# ATM1 – Iron-sulfur clusters transporter ATM1, mitochondrial, Candida albicans [Q59R09]

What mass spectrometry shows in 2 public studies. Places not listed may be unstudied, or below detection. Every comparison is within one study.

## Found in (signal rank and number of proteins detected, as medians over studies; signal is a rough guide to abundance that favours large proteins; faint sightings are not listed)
  cultured cells [rank 2500 of 4600 (1 study)]
  bone marrow-derived macrophages (Mus musculus with Candida albicans) [rank 6500 of 9300 (1 study)]

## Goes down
  Candida albicans cells | gid5 deletion vs wild type | 1.5× (n=3)